Incenp Inner centromere protein, isoform A in Drosophila melanogaster

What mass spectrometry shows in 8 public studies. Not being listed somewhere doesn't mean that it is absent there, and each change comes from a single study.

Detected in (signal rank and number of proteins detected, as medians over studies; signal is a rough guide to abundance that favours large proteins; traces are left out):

* S2R+ cells | rank 1700 of 4200 (1 study)
* embryo | rank 1100 of 1600 (1 study)
* prepupa | rank 2700 of 6900 (1 study)
* testis | rank 3400 of 5700 (1 study)

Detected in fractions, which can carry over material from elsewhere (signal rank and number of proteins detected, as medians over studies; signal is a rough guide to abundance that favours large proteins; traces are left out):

* embryo, nucleus | rank 400 of 3600 (1 study)
* Kc167 cells, nucleus | rank 650 of 3600 (1 study)
* S2 cells, lipid droplets | rank 1200 of 4100 (1 study)

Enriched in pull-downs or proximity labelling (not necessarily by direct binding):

* oligo-dT polyA+ RNA pull-downs from Drosophila S2 cells; UV crosslinked vs non-crosslinked: 8× (n=3)
* oligo-dT polyA+ RNA pull-downs from Drosophila S2 cells; formaldehyde crosslinked vs non-crosslinked: 6.3× (n=3)